Title: Homo sapiens NCK1 SH2/SH3 adapter protein NCK1 (entries 1 to 213 of 640)

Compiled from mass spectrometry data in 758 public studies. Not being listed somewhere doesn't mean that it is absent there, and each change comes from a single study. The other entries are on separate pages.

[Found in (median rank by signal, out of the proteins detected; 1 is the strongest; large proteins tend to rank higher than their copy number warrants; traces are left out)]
iPSC-derived dopaminergic neurons: no. 320 of 8800 (1 study)
Burkitt lymphoma tumor: no. 730 of 4900 (1 study)
MRC-5 cells (Homo sapiens with Simian adenovirus Y25 with Severe acute respiratory syndrome coronavirus 2): no. 840 of 5900 (1 study)
blood outgrowth endothelial cells: no. 1200 of 8300 (1 study)
meibomian gland carcinoma cells: no. 850 of 3800 (1 study)
HCA2 fibroblasts: no. 640 of 2000 (1 study)
NIH:OVCAR-3 cells: no. 1000 of 4900 (1 study)
nasal mucosa: no. 910 of 4000 (1 study)
coronary artery endothelial cells: no. 1000 of 4800 (2 studies, 680 to 1300)
T-ALL cells: no. 1300 of 7500 (1 study)
MEL202 R625G-DEG cells: no. 1300 of 7900 (1 study)
blood serum: no. 540 of 1300 (1 study)
KURAMOCHI cells: no. 1100 of 5100 (1 study)
Panc 10.05 cells: no. 1100 of 5500 (1 study)
retinal pigment epithelium: no. 1300 of 7100 (1 study)
cardiac endothelial cells: no. 1400 of 8400 (1 study)
Calu-3 cells (Homo sapiens with Severe acute respiratory syndrome coronavirus 2): no. 1400 of 7400 (3 studies, 1200 to 3400)
brain organoids (Homo sapiens with Oropouche virus): no. 1200 of 5200 (1 study)
liver endothelial cells: no. 1500 of 8400 (1 study)
TEX cells: no. 1400 of 6800 (1 study)
CaOV3 cells: no. 1200 of 5000 (1 study)
OVSAHO cells: no. 1200 of 5000 (1 study)
ES-2 cells: no. 1200 of 4800 (1 study)
LX-2 cells: no. 1500 of 7300 (2 studies, 1100 to 1900)
KMS-34 cells: no. 1200 of 4700 (1 study)
urothelial cells: no. 1600 of 7500 (1 study)
KM12SM cells: no. 1500 of 6700 (1 study)
urothelial cells (Homo sapiens with BK polyomavirus): no. 1600 of 7500 (1 study)
brain endothelial cells: no. 1700 of 8500 (1 study)
endothelial colony forming cells: no. 1700 of 8300 (1 study)
lung endothelial cells: no. 1800 of 8500 (1 study)
cancer-associated fibroblasts: no. 1600 of 6700 (2 studies, 1300 to 1900)
NCI-H292 cells: no. 1500 of 6000 (1 study)
iPSC-derived microglia: no. 1600 of 6500 (3 studies, 1100 to 1900)
choroid plexus organoids: no. 1600 of 6300 (1 study)
microglia: no. 1700 of 7200 (1 study)
kidney endothelial cells: no. 1800 of 8500 (1 study)
OCI-Ly1 cells: no. 1800 of 7900 (1 study)
liver spheroids: no. 1600 of 5900 (1 study)
EBC-1 cells: no. 1700 of 7100 (1 study)
CD4+CCR6+ T cells: no. 1500 of 5000 (1 study)
A-498 cells: no. 1800 of 7400 (1 study)
synovial membrane: no. 1800 of 7000 (1 study)
DU145 cells: no. 1700 of 6200 (2 studies, 1500 to 1900)
CD8+ T cells: no. 1000 of 2100 (1 study)
cholangiocytes: no. 1900 of 7500 (1 study)
NCI-H660 cells: no. 2100 of 9500 (1 study)
GSC456 glioblastoma stem cells: no. 1800 of 7000 (1 study)
pleura: no. 1600 of 5500 (1 study)
JHOC-5 cells: no. 1800 of 6900 (2 studies, 1100 to 2600)
NALM-6 cells: no. 2000 of 8100 (1 study)
MRC-5 cells: no. 1500 of 4700 (2 studies, 770 to 2300)
SK-MEL-2 cells: no. 1800 of 6600 (1 study)
NCI-H1568 cells: no. 1900 of 7200 (1 study)
aortic endothelial cells: no. 1800 of 6100 (2 studies, 1600 to 1900)
dermal microvascular endothelial cells: no. 1800 of 6700 (2 studies, 1300 to 2400)
iPSC-derived retinal pigment epithelium: no. 2000 of 7600 (1 study)
memory T cells: no. 1700 of 5500 (1 study)
T cells: no. 1600 of 4600 (4 studies, 1100 to 2800)
LPS141 cells: no. 1900 of 6600 (1 study)
143B cells: no. 1600 of 4500 (1 study)
testis: no. 1800 of 5700 (1 study)
HCCLM3 cells: no. 1800 of 5800 (1 study)
kidney tubular epithelial cells: no. 2300 of 9200 (1 study)
glioma stem cells: no. 2200 of 8500 (2 studies, 860 to 3500)
platelets: no. 1400 of 3500 (4 studies, 1000 to 2100)
cervical squamous cell carcinoma cells: no. 1900 of 6300 (1 study)
dermal lymphatic endothelial cells: no. 1600 of 4600 (1 study)
lung tumor: no. 2000 of 6600 (3 studies, 1700 to 3600)
H441 cells: no. 2100 of 7700 (2 studies, 1800 to 2500)
PSN1 cells: no. 2300 of 8900 (1 study)
AML cells: no. 1800 of 5800 (4 studies, 890 to 2000)
skin-derived mast cells: no. 1500 of 4100 (1 study)
MEG-01 cells: no. 2100 of 7300 (2 studies, 1600 to 2600)
cerebral organoids: no. 2000 of 6500 (6 studies, 1200 to 4500)
cancer cell lines: no. 2100 of 6900 (2 studies, 1900 to 2200)
HK-2 cells (Homo sapiens with Severe acute respiratory syndrome coronavirus 2): no. 1600 of 4300 (1 study)
mobilized peripheral blood CD34+ cells: no. 2300 of 8300 (1 study)
BT-549 cells: no. 1900 of 5900 (4 studies, 1800 to 2200)
GP2d cells: no. 2000 of 6200 (1 study)
lymphoma cell lines: no. 2400 of 9100 (1 study)
VL-17A cells: no. 2000 of 6100 (1 study)
peripheral blood mononuclear cells: no. 1900 of 5900 (5 studies, 1400 to 3100)
Huh7 cells (Homo sapiens with Severe acute respiratory syndrome coronavirus 2): no. 1600 of 4200 (1 study)
AC16 cells (Homo sapiens with Severe acute respiratory syndrome coronavirus 2): no. 1700 of 4400 (1 study)
A2780 cells: no. 2200 of 7300 (3 studies, 1100 to 2600)
SK-MEL-28 cells: no. 2600 of 11000 (1 study)
SK-OV-3 cells: no. 1700 of 4400 (4 studies, 700 to 2400)
glioblastoma cells: no. 2100 of 7200 (3 studies, 1800 to 2800)
KM12C cells: no. 2100 of 6800 (1 study)
HUVEC: no. 2100 of 6500 (5 studies, 1500 to 4000)
aortic smooth muscle cells: no. 1900 of 5300 (1 study)
A549-hACE2 cells (Homo sapiens with Severe acute respiratory syndrome coronavirus 2): no. 2100 of 6700 (1 study)
Jurkat cells: no. 2000 of 6300 (16 studies, middle half 1600 to 2400)
monocyte-derived macrophages: no. 1900 of 5700 (6 studies, 1600 to 3700)
blood neutrophils: no. 1600 of 4100 (5 studies, 510 to 2200)
endothelial cells: no. 1700 of 4300 (1 study)
A549-hACE2 cells: no. 2100 of 6700 (1 study)
pancreatic cancer cells: no. 2200 of 7000 (2 studies, 1300 to 3100)
bronchial epithelial cells (Homo sapiens with Severe acute respiratory syndrome-related coronavirus): no. 1900 of 5400 (1 study)
esophagus: no. 2000 of 5800 (3 studies, 1300 to 2900)
iPSC-derived astrocytes: no. 2200 of 6800 (4 studies, 2100 to 3500)
HFFF-TERT fibroblasts (Homo sapiens with human cytomegalovirus): no. 2000 of 5800 (1 study)
IGROV1 cells: no. 1900 of 5200 (1 study)
THP-1 macrophages (Homo sapiens with Vaccinia virus): no. 2300 of 7200 (1 study)
GAMG cells: no. 2200 of 7000 (2 studies, 1900 to 2600)
Ramos cells: no. 2200 of 6600 (3 studies, 2000 to 2800)
SGBS preadipocytes: no. 1400 of 2600 (1 study)
bronchial epithelial cells (Homo sapiens with Severe acute respiratory syndrome coronavirus 2): no. 2000 of 5400 (1 study)
naive T cells: no. 2000 of 5400 (1 study)
blood platelets: no. 1700 of 4100 (1 study)
leukemic stem/progenitor cells: no. 2400 of 7800 (1 study)
KM12L4a cells: no. 2000 of 5600 (1 study)
pancreatic cancer cell lines: no. 1600 of 3500 (1 study)
RC-K8 cells: no. 2400 of 7800 (1 study)
germinal vesicle oocytes: no. 2100 of 6000 (1 study)
tonsil: no. 1900 of 5000 (1 study)
cardiac fibroblasts: no. 1700 of 3900 (1 study)
OPM-2 cells: no. 2500 of 8100 (1 study)
intermediate monocytes: no. 1800 of 4100 (1 study)
tumor pericytes: no. 2100 of 5600 (1 study)
H1299 cells: no. 2400 of 7300 (3 studies, 2000 to 3200)
MCF10A cells: no. 2300 of 6800 (6 studies, 1400 to 4200)
KBM-7 cells: no. 2500 of 7500 (1 study)
skeletal muscle fibers: no. 1600 of 3200 (1 study)
dermal fibroblasts: no. 2200 of 5800 (7 studies, 1700 to 3100)
CD8+ CAR-T cells: no. 2300 of 6400 (1 study)
trophoblast stem cells: no. 2100 of 5200 (2 studies, 1800 to 2300)
SCC61 cells: no. 1600 of 3300 (1 study)
NLF cells: no. 1700 of 3600 (1 study)
skeletal muscle: no. 2000 of 4700 (3 studies, 1000 to 2600)
SNU-387 cells: no. 2300 of 6300 (2 studies, 1800 to 2800)
breast tumor: no. 2000 of 4900 (3 studies, 1900 to 3800)
HL-60 cells: no. 2100 of 5400 (3 studies, 1900 to 2700)
U2OS cells: no. 2500 of 7500 (8 studies, middle half 2100 to 3400)
osteosarcoma cells: no. 2400 of 7100 (1 study)
SNU-423 cells: no. 2400 of 6600 (1 study)
Calu-3 cells: no. 2500 of 7400 (2 studies, 1300 to 3700)
HPAC cells: no. 2300 of 6100 (1 study)
iPSC-derived cardiomyocyte differentiation culture: no. 1900 of 4400 (1 study)
telencephalic organoids: no. 2300 of 5900 (1 study)
dental pulp stem cells: no. 1900 of 4400 (1 study)
metastatic pancreatic ductal adenocarcinoma tumor: no. 2500 of 7000 (1 study)
JJN-3 cells: no. 2700 of 8400 (1 study)
A549 cells (Homo sapiens with Simian adenovirus Y25 with Severe acute respiratory syndrome coronavirus 2): no. 2400 of 6400 (1 study)
circulating osteoprogenitor cells: no. 1600 of 2900 (1 study)
embryoid bodies: no. 2500 of 7200 (1 study)
oocytes: no. 1300 of 1900 (1 study)
T24 cells: no. 2600 of 7700 (2 studies, 1900 to 3400)
MOLT-4 cells: no. 2200 of 5600 (2 studies, 1700 to 2800)
iPSC-derived macrophages: no. 2200 of 5300 (3 studies, 1400 to 4500)
iPSC-derived midbrain progenitor cells: no. 2400 of 6700 (1 study)
LOUCY cells: no. 1800 of 3600 (1 study)
SUM159PT cells: no. 2200 of 5600 (5 studies, 810 to 2500)
DLD-1 cells: no. 2700 of 7800 (4 studies, 2300 to 2700)
ALL-SIL cells: no. 1700 of 3300 (1 study)
MIA PaCa-2 cells: no. 2400 of 6100 (9 studies, middle half 2200 to 2500)
colon: no. 2000 of 4600 (4 studies, 910 to 2900)
PEER cells: no. 1800 of 3400 (1 study)
OV81.2 cells: no. 2600 of 7200 (1 study)
SW1463 cells: no. 2800 of 8600 (1 study)
prostate cancer cells: no. 3000 of 9600 (1 study)
THP-1 macrophages: no. 2300 of 5500 (6 studies, 1800 to 2900)
HEL cells: no. 2300 of 5500 (1 study)
HCC1937 cells: no. 1900 of 4100 (1 study)
Ewing sarcoma cells: no. 2600 of 7300 (1 study)
low-grade serous ovarian carcinoma cell lines: no. 2300 of 5500 (1 study)
differentiated neural progenitor cells: no. 2400 of 5900 (1 study)
bronchial epithelial cells: no. 2100 of 4600 (2 studies, 1900 to 2300)
Panc-1 cells: no. 2500 of 6600 (5 studies, 1900 to 3500)
synovial fibroblasts: no. 2400 of 6000 (1 study)
subcutaneous adipose tissue: no. 2100 of 4800 (2 studies, 1600 to 2700)
LNCaP AI cells: no. 2600 of 6700 (1 study)
lentoid bodies: no. 2900 of 8700 (1 study)
cultured adipocytes: no. 2400 of 6000 (1 study)
midbrain organoids: no. 2500 of 6300 (1 study)
LP-1 cells: no. 2800 of 8100 (1 study)
skin fibroblasts: no. 2100 of 4400 (7 studies, 1500 to 2700)
LS180 cells: no. 3300 of 11000 (1 study)
U251 cells: no. 2600 of 6600 (2 studies, 2100 to 3000)
SW480 cells: no. 2700 of 7400 (6 studies, 1400 to 3200)
Capan-2 cells: no. 2200 of 4900 (1 study)
2-cell embryo: no. 2500 of 6100 (1 study)
MM.1S cells: no. 2400 of 5900 (7 studies, 2200 to 3700)
skin mast cells: no. 1700 of 2900 (1 study)
Merkel cell carcinoma xenograft tumor (Homo sapiens with Mus musculus): no. 3300 of 11000 (1 study)
RPMI-8226 cells: no. 2500 of 6200 (2 studies)
bone marrow mesenchymal stem cells: no. 2700 of 7100 (1 study)
SaOS-2 cells: no. 2700 of 7000 (1 study)
CCRF-CEM cells: no. 1900 of 3600 (1 study)
monocytes: no. 1500 of 2300 (1 study)
iPSC-derived neurons: no. 2800 of 7500 (4 studies, 1900 to 4100)
gingival fibroblasts (Homo sapiens with Human alphaherpesvirus 1): no. 2300 of 5200 (1 study)
luminal progenitor cells: no. 2400 of 5800 (1 study)
conventional CD4+ T cells: no. 1800 of 3000 (1 study)
pancreatic islets: no. 2700 of 6900 (1 study)
NCI-H929 cells: no. 3000 of 8500 (1 study)
A549-ACE2 cells: no. 2600 of 6300 (1 study)
skin organoid epidermis: no. 2700 of 7100 (1 study)
fibroblasts (Homo sapiens with Murine respirovirus): no. 2800 of 7300 (1 study)
skin: no. 2000 of 3700 (7 studies, 1900 to 2600)
HEK293 cells: no. 2700 of 7200 (23 studies, middle half 2300 to 3300)
EA.hy926 cells: no. 2900 of 7900 (2 studies, 2700 to 3000)
Ishikawa cells: no. 2700 of 6800 (1 study)
OVCAR-8 cells: no. 2600 of 6300 (2 studies, 2400 to 2800)
stem cell-derived cerebral organoids: no. 2400 of 5600 (1 study)
hippocampus: no. 2100 of 4100 (1 study)
trophectoderm-like cells: no. 3000 of 8600 (1 study)
regulatory T cells: no. 1800 of 3100 (1 study)
frontal lobe: no. 1800 of 2900 (1 study)
kidney tubulointerstitium: no. 2700 of 6800 (1 study)
1321N1 cells: no. 3400 of 11000 (1 study)
giant cell tumor of bone cells: no. 2700 of 7000 (1 study)